== Sec15 (Exocyst complex component 6), Drosophila melanogaster ==

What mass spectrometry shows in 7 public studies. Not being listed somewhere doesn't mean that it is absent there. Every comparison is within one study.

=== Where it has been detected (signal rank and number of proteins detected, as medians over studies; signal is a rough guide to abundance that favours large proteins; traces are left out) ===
S2R+ cells | #1700 of 4200 (1 study)
head | #2800 of 5300 (3 studies, 650 to 3300)
prepupa | #3500 of 6900 (1 study)
larva | #3200 of 5000 (1 study)

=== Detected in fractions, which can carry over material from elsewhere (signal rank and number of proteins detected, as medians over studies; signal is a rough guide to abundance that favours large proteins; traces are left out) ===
S2 cells, lipid droplets | #1200 of 4100 (1 study)

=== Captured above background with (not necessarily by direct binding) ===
anti-GFP pull-downs from salivary glands of third instar Drosophila melanogaster larvae; MIM-Emerald pull-down vs yw control pull-down: 3.5x (n=4)